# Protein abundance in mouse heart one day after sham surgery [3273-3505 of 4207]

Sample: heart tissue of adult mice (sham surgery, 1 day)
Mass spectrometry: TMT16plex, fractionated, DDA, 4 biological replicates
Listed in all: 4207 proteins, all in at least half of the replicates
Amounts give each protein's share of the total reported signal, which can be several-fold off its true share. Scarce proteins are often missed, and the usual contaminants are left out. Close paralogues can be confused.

| Rank | Symbol | Accession | Protein | Share (ppm) |
| --- | --- | --- | --- | --- |
| 3273 | Tnrc6b | Q8BKI2 | Trinucleotide repeat-containing gene 6B protein | 5.2 |
| 3274 | Plpp1 | Q61469 | Phospholipid phosphatase 1 | 5.2 |
| 3275 | Rapgef2 | Q8CHG7 | Rap guanine nucleotide exchange factor 2 | 5.2 |
| 3276 | Rapgef1 | Q3UHC1 | Rap guanine nucleotide exchange factor (GEF) 1 | 5.2 |
| 3277 | Col5a3 | Q9JLI2 | Collagen type V alpha 3 chain | 5.2 |
| 3278 | Arrb1 | Q8BWG8 | Beta-arrestin-1 | 5.2 |
| 3279 | Stau2 | Q8CJ67 | Double-stranded RNA-binding protein Staufen homolog 2 | 5.2 |
| 3280 | Slc25a19 | Q9DAM5 | Mitochondrial thiamine pyrophosphate carrier | 5.2 |
| 3281 | Niban1 | Q3UW53 | Protein Niban 1 | 5.2 |
| 3282 | Ybx2 | Q9Z2C8 | Y-box-binding protein 2 | 5.2 |
| 3283 | Tmcc3 | Q8R310 | Transmembrane and coiled-coil domain protein 3 | 5.2 |
| 3284 | Usp8 | Q80U87 | Ubiquitin carboxyl-terminal hydrolase 8 | 5.2 |
| 3285 | Fnbp1l | Q8K012 | Formin-binding protein 1-like | 5.2 |
| 3286 | Atxn10 | P28658 | Ataxin-10 | 5.1 |
| 3287 | Cma1 | P21844 | Chymase | 5.1 |
| 3288 | B3gat3 | P58158 | Galactosylgalactosylxylosylprotein 3-beta-glucuronosyltransferase 3 | 5.1 |
| 3289 | Lsmem1 | Q3UQS2 | Leucine-rich single-pass membrane protein 1 | 5.1 |
| 3290 | Ogfod3 | Q9D136 | 2-oxoglutarate and iron-dependent oxygenase domain-containing protein 3 | 5.1 |
| 3291 | Akap13 | E9Q394 | A-kinase anchor protein 13 | 5.1 |
| 3292 | Lmbrd1 | Q8K0B2 | Lysosomal cobalamin transport escort protein LMBD1 | 5.1 |
| 3293 | Saa4 | P31532 | Serum amyloid A-4 protein | 5.1 |
| 3294 | Gfus | P23591 | GDP-L-fucose synthase | 5.1 |
| 3295 | Filip1l | Q6P6L0 | Filamin A-interacting protein 1-like | 5.1 |
| 3296 | Sin3a | Q60520 | Paired amphipathic helix protein Sin3a | 5.1 |
| 3297 | Tysnd1 | Q9DBA6 | Peroxisomal leader peptide-processing protease | 5.1 |
| 3298 | Diaph1 | O08808 | Protein diaphanous homolog 1 | 5.1 |
| 3299 | Get4 | Q9D1H7 | Golgi to ER traffic protein 4 homolog | 5.1 |
| 3300 | Usp39 | Q3TIX9 | Ubiquitin carboxyl-terminal hydrolase 39 | 5.1 |
| 3301 | Tnpo1 | Q8BFY9 | Transportin-1 | 5.1 |
| 3302 | Thtpa | Q8JZL3 | Thiamine-triphosphatase | 5.1 |
| 3303 | Rps24 | P62849 | Small ribosomal subunit protein eS24 | 5.1 |
| 3304 | Dis3 | Q9CSH3 | Exosome complex exonuclease RRP44 | 5 |
| 3305 | Foxk1 | P42128 | Forkhead box protein K1 | 5 |
| 3306 | Wdr13 | Q91V09 | WD repeat-containing protein 13 | 5 |
| 3307 | Ddx42 | Q810A7 | ATP-dependent RNA helicase DDX42 | 5 |
| 3308 | Tanc1 | Q0VGY8 | Protein TANC1 | 5 |
| 3309 | Stx17 | Q9D0I4 | Syntaxin-17 | 5 |
| 3310 | Prpsap1 | Q9D0M1 | Phosphoribosyl pyrophosphate synthase-associated protein 1 | 5 |
| 3311 | Myh1 | Q5SX40 | Myosin-1 | 5 |
| 3312 | F9 | P16294 | Coagulation factor IX | 5 |
| 3313 | Cops8 | Q8VBV7 | COP9 signalosome complex subunit 8 | 5 |
| 3314 | Ugdh | O70475 | UDP-glucose 6-dehydrogenase | 5 |
| 3315 | Eif2b4 | Q61749 | Translation initiation factor eIF2B subunit delta | 5 |
| 3316 | Vps51 | Q3UVL4 | Vacuolar protein sorting-associated protein 51 homolog | 5 |
| 3317 | Cpeb3 | Q7TN99 | Cytoplasmic polyadenylation element-binding protein 3 | 5 |
| 3318 | Sec11a | Q9R0P6 | Signal peptidase complex catalytic subunit SEC11A | 5 |
| 3319 | Ddx46 | Q569Z5 | Probable ATP-dependent RNA helicase DDX46 | 5 |
| 3320 | Tbc1d5 | Q80XQ2 | TBC1 domain family member 5 | 5 |
| 3321 | Ppp1r21 | Q3TDD9 | Protein phosphatase 1 regulatory subunit 21 | 5 |
| 3322 | Pofut1 | Q91ZW2 | GDP-fucose protein O-fucosyltransferase 1 | 5 |
| 3323 | Psmg1 | Q9JK23 | Proteasome assembly chaperone 1 | 4.9 |
| 3324 | Asb2 | Q8K0L0 | Ankyrin repeat and SOCS box protein 2 | 4.9 |
| 3325 | Eef1akmt1 | Q9CY45 | EEF1A lysine methyltransferase 1 | 4.9 |
| 3326 | Ppp2r5b | Q6PD28 | Serine/threonine-protein phosphatase 2A 56 kDa regulatory subunit beta isoform | 4.9 |
| 3327 | Pip4k2b | Q80XI4 | Phosphatidylinositol 5-phosphate 4-kinase type-2 beta | 4.9 |
| 3328 | Ano10 | Q8BH79 | Anoctamin-10 | 4.9 |
| 3329 | Ptpn23 | Q6PB44 | Tyrosine-protein phosphatase non-receptor type 23 | 4.9 |
| 3330 | Inpp1 | P49442 | Inositol polyphosphate 1-phosphatase | 4.9 |
| 3331 | Syne3 | Q4FZC9 | Nesprin-3 | 4.9 |
| 3332 | Ppp4r3a | Q6P2K6 | Serine/threonine-protein phosphatase 4 regulatory subunit 3A | 4.9 |
| 3333 | Ccdc43 | Q9CR29 | Coiled-coil domain-containing protein 43 | 4.9 |
| 3334 | Tra2b | P62996 | Transformer-2 protein homolog beta | 4.9 |
| 3335 | Ralgapa1 | Q6GYP7 | Ral GTPase-activating protein subunit alpha-1 | 4.9 |
| 3336 | Ppat | Q8CIH9 | Amidophosphoribosyltransferase | 4.9 |
| 3337 | Selenop | P70274 | Selenoprotein P | 4.9 |
| 3338 | Rpa2 | Q62193 | Replication protein A 32 kDa subunit | 4.9 |
| 3339 | Asah1 | Q9WV54 | Acid ceramidase | 4.9 |
| 3340 | Lmf1 | Q3U3R4 | Lipase maturation factor 1 | 4.9 |
| 3341 | Cox18 | Q8VC74 | Cytochrome c oxidase assembly protein COX18, mitochondrial | 4.9 |
| 3342 | Rbfox2 | Q8BP71 | RNA binding protein fox-1 homolog 2 | 4.8 |
| 3343 | Rela | Q04207 | Transcription factor p65 | 4.8 |
| 3344 | Fkbp7 | O54998 | Peptidyl-prolyl cis-trans isomerase FKBP7 | 4.8 |
| 3345 | Fntb | Q8K2I1 | Protein farnesyltransferase subunit beta | 4.8 |
| 3346 | Syk | P48025 | Tyrosine-protein kinase SYK | 4.8 |
| 3347 | Llgl2 | Q3TJ91 | LLGL scribble cell polarity complex component 2 | 4.8 |
| 3348 | Naa10 | Q9QY36 | N-alpha-acetyltransferase 10 | 4.8 |
| 3349 | Bnip2 | O54940 | BCL2/adenovirus E1B 19 kDa protein-interacting protein 2 | 4.8 |
| 3350 | Snrpa1 | P57784 | U2 small nuclear ribonucleoprotein A' | 4.8 |
| 3351 | Borcs6 | Q9D6W8 | BLOC-1-related complex subunit 6 | 4.8 |
| 3352 | Dgat1 | Q9Z2A7 | Diacylglycerol O-acyltransferase 1 | 4.8 |
| 3353 | Lsp1 | P19973 | Lymphocyte-specific protein 1 | 4.8 |
| 3354 | Hectd3 | Q3U487 | E3 ubiquitin-protein ligase HECTD3 | 4.8 |
| 3355 | Ppie | Q9QZH3 | Peptidyl-prolyl cis-trans isomerase E | 4.8 |
| 3356 | Polr2c | P97760 | DNA-directed RNA polymerase II subunit RPB3 | 4.8 |
| 3357 | Nucb2 | P81117 | Nucleobindin-2 | 4.8 |
| 3358 | Reep1 | Q8BGH4 | Receptor expression-enhancing protein 1 | 4.8 |
| 3359 | Map3k5 | O35099 | Mitogen-activated protein kinase kinase kinase 5 | 4.8 |
| 3360 | Eps15 | P42567 | Epidermal growth factor receptor substrate 15 | 4.7 |
| 3361 | Nup153 | E9Q3G8 | Nuclear pore complex protein Nup153 | 4.7 |
| 3362 | Nhlrc1 | Q8BR37 | E3 ubiquitin-protein ligase NHLRC1 | 4.7 |
| 3363 | Xrn2 | Q9DBR1 | 5'-3' exoribonuclease 2 | 4.7 |
| 3364 | Ipo7 | Q9EPL8 | Importin-7 | 4.7 |
| 3365 | Rpe | Q8VEE0 | Ribulose-phosphate 3-epimerase | 4.7 |
| 3366 | Cep68 | Q8C0D9 | Centrosomal protein of 68 kDa | 4.7 |
| 3367 | Nme6 | O88425 | Nucleoside diphosphate kinase 6 | 4.7 |
| 3368 | Ptpn6 | P29351 | Tyrosine-protein phosphatase non-receptor type 6 | 4.7 |
| 3369 | Mon2 | Q80TL7 | Protein MON2 homolog | 4.7 |
| 3370 | Pard3 | Q99NH2 | Partitioning defective 3 homolog | 4.7 |
| 3371 | Cep170 | Q6A065 | Centrosomal protein of 170 kDa | 4.7 |
| 3372 | Abl1 | P00520 | Tyrosine-protein kinase ABL1 | 4.7 |
| 3373 | Coa6 | Q8BGD8 | Cytochrome c oxidase assembly factor 6 homolog | 4.7 |
| 3374 | Maco1 | Q7TQE6 | Macoilin | 4.7 |
| 3375 | Gapvd1 | Q6PAR5 | GTPase-activating protein and VPS9 domain-containing protein 1 | 4.7 |
| 3376 | Fam89b | Q9QUI1 | Leucine repeat adapter protein 25 | 4.7 |
| 3377 | Pald1 | P70261 | Paladin | 4.7 |
| 3378 | Nrbp1 | Q99J45 | Nuclear receptor-binding protein | 4.7 |
| 3379 | H2-Q10 | P01898 | H-2 class I histocompatibility antigen, Q10 alpha chain | 4.7 |
| 3380 | Bysl | O54825 | Bystin | 4.7 |
| 3381 | Adamtsl5 | D3Z689 | ADAMTS-like 5 | 4.7 |
| 3382 | Xpnpep3 | B7ZMP1 | Xaa-Pro aminopeptidase 3 | 4.7 |
| 3383 | Prkaa1 | Q5EG47 | 5'-AMP-activated protein kinase catalytic subunit alpha-1 | 4.6 |
| 3384 | Vti1a | O89116 | Vesicle transport through interaction with t-SNAREs homolog 1A | 4.6 |
| 3385 | Xpo5 | Q924C1 | Exportin-5 | 4.6 |
| 3386 | Hsbp1 | Q9CQZ1 | Heat shock factor-binding protein 1 | 4.6 |
| 3387 | Qrsl1 | Q9CZN8 | Glutamyl-tRNA(Gln) amidotransferase subunit A, mitochondrial | 4.6 |
| 3388 | Oxr1 | Q4KMM3 | Oxidation resistance protein 1 | 4.6 |
| 3389 | Urgcp | Q5NCI0 | Up-regulator of cell proliferation | 4.6 |
| 3390 | Sdsl | Q8R238 | Serine dehydratase-like | 4.6 |
| 3391 | Pcbp4 | P57724 | Poly(rC)-binding protein 4 | 4.6 |
| 3392 | Ankrd40 | Q5SUE8 | Ankyrin repeat domain-containing protein 40 | 4.6 |
| 3393 | Jmy | Q9QXM1 | Junction-mediating and -regulatory protein | 4.6 |
| 3394 | Cbx5 | Q61686 | Chromobox protein homolog 5 | 4.6 |
| 3395 | Tbc1d24 | Q3UUG6 | TBC1 domain family member 24 | 4.6 |
| 3396 | Tesc | Q9JKL5 | Calcineurin B homologous protein 3 | 4.6 |
| 3397 | Sec24b | Q80ZX0 | Sec24-related gene family, member B (S. cerevisiae) | 4.6 |
| 3398 | Vps28 | Q9D1C8 | Vacuolar protein sorting-associated protein 28 homolog | 4.6 |
| 3399 | Ube2z | Q3UE37 | Ubiquitin-conjugating enzyme E2 Z | 4.6 |
| 3400 | Ifitm3 | Q9CQW9 | Interferon-induced transmembrane protein 3 | 4.6 |
| 3401 | Prmt5 | Q8CIG8 | Protein arginine N-methyltransferase 5 | 4.6 |
| 3402 | Fcer1g | P20491 | High affinity immunoglobulin epsilon receptor subunit gamma | 4.6 |
| 3403 | Ass1 | P16460 | Argininosuccinate synthase | 4.6 |
| 3404 | Sod3 | O09164 | Extracellular superoxide dismutase [Cu-Zn] | 4.6 |
| 3405 | Wdr77 | Q99J09 | Methylosome protein WDR77 | 4.5 |
| 3406 | Rpap3 | Q9D706 | RNA polymerase II-associated protein 3 | 4.5 |
| 3407 | Eif2b2 | Q99LD9 | Translation initiation factor eIF2B subunit beta | 4.5 |
| 3408 | Lgalsl | Q8VED9 | Galectin-related protein | 4.5 |
| 3409 | Pygl | Q9ET01 | Glycogen phosphorylase, liver form | 4.5 |
| 3410 | Pank1 | Q8K4K6 | Pantothenate kinase 1 | 4.5 |
| 3411 | Tgfbr3 | O88393 | Transforming growth factor beta receptor type 3 | 4.5 |
| 3412 | Wls | Q6DID7 | Protein wntless homolog | 4.5 |
| 3413 | Ppp1r18 | Q8BQ30 | Phostensin | 4.5 |
| 3414 | Gucy1a2 | F8VQK3 | guanylate cyclase | 4.5 |
| 3415 | Lgals9 | O08573 | Galectin-9 | 4.5 |
| 3416 | Carhsp1 | Q9CR86 | Calcium-regulated heat stable protein 1 | 4.5 |
| 3417 | Itgb5 | O70309 | Integrin beta-5 | 4.5 |
| 3418 | Q8K039 | Q8K039 | Uncharacterized protein KIAA1143 homolog | 4.5 |
| 3419 | Tubb6 | Q922F4 | Tubulin beta-6 chain | 4.5 |
| 3420 | Sema4b | Q62179 | Semaphorin-4B | 4.5 |
| 3421 | Akap8 | Q9DBR0 | A-kinase anchor protein 8 | 4.5 |
| 3422 | Wdr26 | Q8C6G8 | WD repeat-containing protein 26 | 4.5 |
| 3423 | Ifit3 | Q64345 | Interferon-induced protein with tetratricopeptide repeats 3 | 4.5 |
| 3424 | Chd4 | Q6PDQ2 | Chromodomain-helicase-DNA-binding protein 4 | 4.5 |
| 3425 | Aldh1l1 | Q8R0Y6 | Cytosolic 10-formyltetrahydrofolate dehydrogenase | 4.5 |
| 3426 | Mul1 | Q8VCM5 | Mitochondrial ubiquitin ligase activator of NFKB 1 | 4.5 |
| 3427 | Glmn | Q8BZM1 | Glomulin | 4.5 |
| 3428 | Ncam1 | P13595 | Neural cell adhesion molecule 1 | 4.4 |
| 3429 | Retn | Q99P87 | Resistin | 4.4 |
| 3430 | Agfg2 | Q80WC7 | Arf-GAP domain and FG repeat-containing protein 2 | 4.4 |
| 3431 | Dctn5 | Q9QZB9 | Dynactin subunit 5 | 4.4 |
| 3432 | Lig3 | P97386 | DNA ligase 3 | 4.4 |
| 3433 | Acp2 | P24638 | Lysosomal acid phosphatase | 4.4 |
| 3434 | Plaat3 | Q8R3U1 | Phospholipase A and acyltransferase 3 | 4.4 |
| 3435 | C2cd2l | Q80X80 | Phospholipid transfer protein C2CD2L | 4.4 |
| 3436 | Adcy5 | P84309 | Adenylate cyclase type 5 | 4.4 |
| 3437 | Exoc1 | Q8R3S6 | Exocyst complex component 1 | 4.4 |
| 3438 | Gramd4 | Q8CB44 | GRAM domain-containing protein 4 | 4.4 |
| 3439 | Mblac2 | Q8BL86 | Acyl-coenzyme A thioesterase MBLAC2 | 4.4 |
| 3440 | Rpap1 | Q80TE0 | RNA polymerase II-associated protein 1 | 4.4 |
| 3441 | Unc119b | Q8C4B4 | Protein unc-119 homolog B | 4.4 |
| 3442 | Dpm1 | O70152 | Dolichol-phosphate mannosyltransferase subunit 1 | 4.4 |
| 3443 | Elp4 | Q9ER73 | Elongator complex protein 4 | 4.4 |
| 3444 | Aldob | Q91Y97 | Fructose-bisphosphate aldolase B | 4.4 |
| 3445 | Ptpn12 | P35831 | Tyrosine-protein phosphatase non-receptor type 12 | 4.4 |
| 3446 | Gpam | Q61586 | Glycerol-3-phosphate acyltransferase 1, mitochondrial | 4.4 |
| 3447 | Atg9a | Q68FE2 | Autophagy-related protein 9A | 4.4 |
| 3448 | Pip4p2 | Q9CZX7 | Type 2 phosphatidylinositol 4,5-bisphosphate 4-phosphatase | 4.4 |
| 3449 | Rangap1 | P46061 | Ran GTPase-activating protein 1 | 4.4 |
| 3450 | Wdr48 | Q8BH57 | WD repeat-containing protein 48 | 4.4 |
| 3451 | Acsl6 | Q91WC3 | Long-chain-fatty-acid--CoA ligase 6 | 4.4 |
| 3452 | Cdip1 | Q9DB75 | Cell death-inducing p53-target protein 1 | 4.4 |
| 3453 | Scyl2 | Q8CFE4 | SCY1-like protein 2 | 4.4 |
| 3454 | Rbsn | Q80Y56 | Rabenosyn-5 | 4.4 |
| 3455 | Pwp1 | Q99LL5 | Periodic tryptophan protein 1 homolog | 4.4 |
| 3456 | Dap | Q91XC8 | Death-associated protein 1 | 4.3 |
| 3457 | Rbp4 | Q00724 | Retinol-binding protein 4 | 4.3 |
| 3458 | Tecpr1 | Q80VP0 | Tectonin beta-propeller repeat-containing protein 1 | 4.3 |
| 3459 | Hsd11b1 | P50172 | 11-beta-hydroxysteroid dehydrogenase 1 | 4.3 |
| 3460 | Cttnbp2nl | Q99LJ0 | CTTNBP2 N-terminal-like protein | 4.3 |
| 3461 | Vps33a | Q9D2N9 | Vacuolar protein sorting-associated protein 33A | 4.3 |
| 3462 | Fam234a | Q8C0Z1 | Protein FAM234A | 4.3 |
| 3463 | Synj1 | Q8CHC4 | Synaptojanin-1 | 4.3 |
| 3464 | Tie1 | Q06806 | Tyrosine-protein kinase receptor Tie-1 | 4.3 |
| 3465 | Znf638 | Q61464 | Zinc finger protein 638 | 4.3 |
| 3466 | Specc1l | Q2KN98 | Cytospin-A | 4.3 |
| 3467 | Map2k1 | P31938 | Dual specificity mitogen-activated protein kinase kinase 1 | 4.3 |
| 3468 | Cdc42ep4 | Q9JM96 | Cdc42 effector protein 4 | 4.3 |
| 3469 | Armc6 | Q8BNU0 | Armadillo repeat-containing protein 6 | 4.3 |
| 3470 | Mtmr1 | Q9Z2C4 | Phosphatidylinositol-3-phosphate phosphatase MTMR1 | 4.3 |
| 3471 | Stx16 | Q8BVI5 | Syntaxin-16 | 4.3 |
| 3472 | Zfpl1 | Q9DB43 | Zinc finger protein-like 1 | 4.3 |
| 3473 | Slc26a6 | Q8CIW6 | Solute carrier family 26 member 6 | 4.3 |
| 3474 | Fgfr1op2 | Q9CRA9 | FGFR1 oncogene partner 2 homolog | 4.3 |
| 3475 | Ntmt1 | Q8R2U4 | N-terminal Xaa-Pro-Lys N-methyltransferase 1 | 4.3 |
| 3476 | Tsen34 | Q8BMZ5 | tRNA-splicing endonuclease subunit Sen34 | 4.3 |
| 3477 | Ntaq1 | Q80WB5 | Protein N-terminal glutamine amidohydrolase | 4.2 |
| 3478 | Arf6 | P62331 | ADP-ribosylation factor 6 | 4.2 |
| 3479 | Snapin | Q9Z266 | SNARE-associated protein Snapin | 4.2 |
| 3480 | Scn7a | B1AYL1 | Sodium channel protein type 7 subunit alpha | 4.2 |
| 3481 | Ltbp2 | O08999 | Latent-transforming growth factor beta-binding protein 2 | 4.2 |
| 3482 | Pbdc1 | Q9D0B6 | Protein PBDC1 | 4.2 |
| 3483 | Tmod4 | Q9JLH8 | Tropomodulin-4 | 4.2 |
| 3484 | Snrpd1 | P62315 | Small nuclear ribonucleoprotein Sm D1 | 4.2 |
| 3485 | Abcf3 | Q8K268 | ATP-binding cassette sub-family F member 3 | 4.2 |
| 3486 | Spns1 | Q8R0G7 | Protein spinster homolog 1 | 4.2 |
| 3487 | Larp1b | F6U5V1 | La ribonucleoprotein 1B | 4.2 |
| 3488 | Trir | Q9D735 | Telomerase RNA component interacting RNase | 4.2 |
| 3489 | Erlec1 | Q8VEH8 | Endoplasmic reticulum lectin 1 | 4.2 |
| 3490 | Iqsec1 | Q8R0S2 | IQ motif and SEC7 domain-containing protein 1 | 4.2 |
| 3491 | Sp1 | O89090 | Transcription factor Sp1 | 4.2 |
| 3492 | Igf2bp2 | Q5SF07 | Insulin-like growth factor 2 mRNA-binding protein 2 | 4.2 |
| 3493 | Tmem9b | Q9JJR8 | Transmembrane protein 9B | 4.2 |
| 3494 | Bak1 | O08734 | Bcl-2 homologous antagonist/killer | 4.2 |
| 3495 | Ppip5k1 | A2ARP1 | Inositol hexakisphosphate and diphosphoinositol-pentakisphosphate kinase 1 | 4.1 |
| 3496 | Trmt1 | Q3TX08 | tRNA (guanine(26)-N(2))-dimethyltransferase | 4.1 |
| 3497 | Larp4 | Q8BWW4 | La-related protein 4 | 4.1 |
| 3498 | Uba5 | Q8VE47 | Ubiquitin-like modifier-activating enzyme 5 | 4.1 |
| 3499 | Ifi204 | P0DOV2 | Interferon-activable protein 204 | 4.1 |
| 3500 | Reep3 | Q99KK1 | Receptor expression-enhancing protein 3 | 4.1 |
| 3501 | Trmt112 | Q9DCG9 | Multifunctional methyltransferase subunit TRM112-like protein | 4.1 |
| 3502 | Rxra | P28700 | Retinoic acid receptor RXR-alpha | 4.1 |
| 3503 | Ccar1 | Q8CH18 | Cell division cycle and apoptosis regulator protein 1 | 4.1 |
| 3504 | Nufip2 | Q5F2E7 | FMR1-interacting protein NUFIP2 | 4.1 |
| 3505 | Derl2 | Q8BNI4 | Derlin-2 | 4.1 |